## Tbata, Protein TBATA in Mus musculus

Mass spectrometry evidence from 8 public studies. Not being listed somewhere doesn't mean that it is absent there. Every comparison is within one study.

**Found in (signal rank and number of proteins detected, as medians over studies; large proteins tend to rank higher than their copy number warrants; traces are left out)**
sperm  no. 2400 of 4600 (2 studies, 1900 to 2800)
testis  no. 3700 of 7200 (2 studies, 2800 to 4700)
round spermatids  no. 3600 of 5200 (1 study)
thymus  no. 5000 of 8000 (1 study)

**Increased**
round spermatids vs late diplotene spermatocytes [sorted male germ cells from mouse testis]: quantified only in Round spermatids (n=3)

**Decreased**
Mov10l1 conditional knockout vs littermate control [testes of adult mice]: quantified only in Control (n=5)